## N-Acetyllysine

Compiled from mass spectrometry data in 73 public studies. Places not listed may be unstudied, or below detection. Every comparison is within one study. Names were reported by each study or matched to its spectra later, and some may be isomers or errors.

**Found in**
liver (Mus musculus): 9 studies
blood serum (Homo sapiens): 7 studies
blood serum (Mus musculus): 7 studies
urine (Homo sapiens): 4 studies
blood plasma (Homo sapiens): 3 studies
urine (Mus musculus): 3 studies
cultured cells (Saccharomyces cerevisiae): 3 studies
L1 larva (Caenorhabditis elegans): 2 studies
K562 cells (Homo sapiens): 2 studies
urine (Mus musculus with Clostridium sporogenes): 2 studies
cecal contents (Mus musculus): 2 studies
feces (Mus musculus): 2 studies
blood plasma (Mus musculus): 2 studies
gastrocnemius muscle (Mus musculus): 2 studies
liver (Rattus norvegicus): 2 studies
whole body (Apis mellifera): 1 study
cultured cells (Beauveria bassiana): 1 study
whole animal (Caenorhabditis elegans): 1 study
blood plasma (Capra hircus): 1 study
milk (Capra hircus): 1 study
larva (Duponchelia fovealis with Beauveria bassiana): 1 study
prostate (Homo sapiens): 1 study
cord blood plasma (Homo sapiens): 1 study
saliva (Homo sapiens): 1 study
T cells (Homo sapiens): 1 study
cerebrospinal fluid (Homo sapiens): 1 study
IMR-90 cells (Homo sapiens): 1 study
small intestine contents (Mus musculus): 1 study
cecal contents (Mus musculus with Bacteroides thetaiotaomicron): 1 study
cecal contents (Mus musculus with Clostridium sporogenes): 1 study
feces (Mus musculus with Bacteroides thetaiotaomicron): 1 study
feces (Mus musculus with Clostridium sporogenes): 1 study
feces (Mus musculus with Anaerostipes sp.): 1 study
feces (Mus musculus with Citrobacter portucalensis): 1 study
blood serum (Mus musculus with Anaerostipes sp.): 1 study
blood serum (Mus musculus with Citrobacter portucalensis): 1 study
urine (Mus musculus with Bacteroides thetaiotaomicron with Collinsella aerofaciens with Eubacterium rectale with Parabacteroides distasonis with Edwardsiella tarda): 1 study
urine (Mus musculus with Bacteroides thetaiotaomicron with Collinsella aerofaciens with Eubacterium rectale with Parabacteroides distasonis with Edwardsiella tarda with Clostridium sporogenes): 1 study
urine (Mus musculus with Bacteroides thetaiotaomicron): 1 study
urine (Mus musculus with Anaerostipes sp.): 1 study
urine (Mus musculus with Citrobacter portucalensis): 1 study
cecal contents (Mus musculus with Bacteroides thetaiotaomicron with Collinsella aerofaciens with Eubacterium rectale with Parabacteroides distasonis with Edwardsiella tarda): 1 study
cecal contents (Mus musculus with Bacteroides thetaiotaomicron with Collinsella aerofaciens with Eubacterium rectale with Parabacteroides distasonis with Edwardsiella tarda with Clostridium sporogenes): 1 study
cecal contents (Mus musculus with Citrobacter portucalensis): 1 study
feces (Mus musculus with Bacteroides thetaiotaomicron with Collinsella aerofaciens with Eubacterium rectale with Parabacteroides distasonis with Edwardsiella tarda): 1 study
feces (Mus musculus with Bacteroides thetaiotaomicron with Collinsella aerofaciens with Eubacterium rectale with Parabacteroides distasonis with Edwardsiella tarda with Clostridium sporogenes): 1 study
blood serum (Mus musculus with Bacteroides thetaiotaomicron with Collinsella aerofaciens with Eubacterium rectale with Parabacteroides distasonis with Edwardsiella tarda): 1 study
blood serum (Mus musculus with Bacteroides thetaiotaomicron with Collinsella aerofaciens with Eubacterium rectale with Parabacteroides distasonis with Edwardsiella tarda with Clostridium sporogenes): 1 study
kidney (Mus musculus): 1 study
lung (Mus musculus): 1 study
heart (Mus musculus): 1 study
spleen (Mus musculus): 1 study
choroid plexus (Mus musculus): 1 study
MEL cells (Mus musculus): 1 study
embryonic liver (Mus musculus): 1 study
embryonic cerebrospinal fluid (Mus musculus): 1 study
hippocampus (Mus musculus): 1 study
extensor digitorum longus muscle (Mus musculus): 1 study
soleus muscle (Mus musculus): 1 study
lung tumor-derived cell lines (Mus musculus): 1 study
CD8+ T cells (Mus musculus): 1 study
leaf (Panicum maximum): 1 study
lung (Rattus norvegicus): 1 study
cerebrospinal fluid (Rattus norvegicus): 1 study
cultured cells (Staphylococcus aureus): 1 study
kernel (Zea mays): 1 study
sea ice (microbial community): 1 study

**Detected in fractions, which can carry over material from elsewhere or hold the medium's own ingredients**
CAR-T cells, culture medium (Homo sapiens): 1 study
culture medium (Mus musculus): 1 study

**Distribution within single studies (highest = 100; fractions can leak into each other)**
Mus musculus: olfactory bulb 100, cerebellum 79, cerebral cortex 68, basal ganglia 65, down to medulla 43

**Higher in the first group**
serum of adult male CD2F1 mice bearing C26 colon carcinoma tumors | ad libitum vs isocaloric feeding, both non-cachectic C26 | 1.6x (n=10)
Saccharomyces cerevisiae cells grown in YPAD medium | rapamycin vs DMSO, wild-type | 1.9x (n=4)
Saccharomyces cerevisiae cells grown in YPAD medium | gem1 knockout vs wild-type, both DMSO | 1.9x (n=4)
met6 knockout Saccharomyces cerevisiae CEN.PK cells | 4 h methionine removal vs 0 h (methionine-supplemented) | 3.2x (n=3)
met6 knockout Saccharomyces cerevisiae CEN.PK cells | 15 h methionine removal vs 0 h (methionine-supplemented) | 5.3x (n=3)
SAM1 SAM2 double-knockout Saccharomyces cerevisiae cells (CEN.PK) | 4 h after SAM withdrawal vs 0 h | 2.2x (n=3)
SAM1 SAM2 double-knockout Saccharomyces cerevisiae cells (CEN.PK) | 6 h after SAM withdrawal vs 0 h | 3.9x (n=3)
SAM1 SAM2 double-knockout Saccharomyces cerevisiae cells (CEN.PK) | 15 h after SAM withdrawal vs 0 h | 4.4x (n=3)
feces of female C57BL/6J mice bearing subcutaneous tumors | high-cellulose purified diet with 8% inulin vs low-fiber purified diet, both with anti-PD-1 | 3x (n=6)
whole third instar Duponchelia fovealis caterpillars | surviving Bov 3-inoculated vs control caterpillars | quantified only in Bov3 survivors (n=5)
liver of adult male C57BL/6J mice | CDAHFD for 1 week vs standard chow diet | 1.8x (n=6)
prostate tissue from prostate cancer patients vs benign prostate tissue adjacent to prostate cancer from patients | prostate cancer vs benign adjacent tissue | 1.7x (n=46)

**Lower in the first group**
blood plasma of male C57BL/6 mice | high-fat diet for 10 weeks vs chow diet, both in adult mice | 1.7x (n=10)
serum of female C57BL/6J mice bearing subcutaneous tumors | low-fiber purified diet vs chow, both with anti-PD-1 | 1.7x (n=8)
cecal contents of adult male Swiss Webster mice | conventional microbiota vs germ-free | 19x (n=3)
cecal contents of adult male Swiss Webster mice | Bacteroides thetaiotaomicron mono-colonization vs germ-free | 2x (n=4)
Saccharomyces cerevisiae cells grown in YPAD medium | concanamycin A vs DMSO, wild-type | 9.3x (n=4)
culture supernatant of Pseudomonas aeruginosa CW41 in a hollow-fiber infection model | ceftolozane/tazobactam 4.5 g/day vs untreated, at 47 h | 1.8x (n=3)
culture supernatant of Pseudomonas aeruginosa CW41 in a hollow-fiber infection model | ceftolozane/tazobactam 9 g/day vs untreated, at 47 h | 2.1x (n=3)
feces of female C57BL/6J mice bearing subcutaneous tumors | high-cellulose purified diet vs low-fiber purified diet, both with anti-PD-1 | 2.8x (n=6)
L1 larvae of Caenorhabditis elegans | starvation (4 h) vs feeding (4 h), both empty vector RNAi | 1.7x (n=3)

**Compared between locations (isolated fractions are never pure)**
Mus musculus | cerebellum vs cerebral cortex, both 16 weeks old | 1.8x higher (n=16)